Probable carboxylesterase 5 (CXE5) in Arabidopsis thaliana [Q9FX94]

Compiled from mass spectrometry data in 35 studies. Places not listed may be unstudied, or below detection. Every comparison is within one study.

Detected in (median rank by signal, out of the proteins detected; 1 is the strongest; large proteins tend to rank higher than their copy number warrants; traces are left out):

- root — #1600 of 6600 (5 studies, 930 to 1700)
- rosette — #1500 of 3800 (3 studies, 1200 to 2000)
- seedling — #1600 of 4100 (10 studies, middle half 1300 to 2100)
- whole plant — #2000 of 4800 (4 studies, 1000 to 4700)
- shoot — #2000 of 4400 (5 studies, 1600 to 2900)
- seed — #2800 of 7800 (1 study)
- cell suspension culture — #2500 of 4800 (1 study)
- cultured cells — #2300 of 3500 (3 studies, 1600 to 3100)
- leaf epidermis — #2400 of 3700 (1 study)
- leaf — #2400 of 3700 (1 study)

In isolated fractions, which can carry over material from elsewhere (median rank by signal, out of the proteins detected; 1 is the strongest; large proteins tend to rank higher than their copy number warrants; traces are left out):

- hypocotyl, cytosol — #510 of 2900 (1 study)
- cell suspension culture, soluble fraction — #1100 of 6000 (1 study)

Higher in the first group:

- roots of Arabidopsis thaliana seedlings | G. diazotrophicus PAL5 volatiles (21 days) vs no volatiles | 1.6x (n=3)
- seedlings of Arabidopsis thaliana Col-0 | gun1-101 clpc1 double mutant (20 days) vs wild type (11 days) | 1.9x (n=3)

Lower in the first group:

- leaves of 28-day-old Arabidopsis thaliana plants | pNHP1 line vs wild type | 3.2x (n=3)
- leaves of 28-day-old Arabidopsis thaliana plants | pNHP2 line vs wild type | 4x (n=3)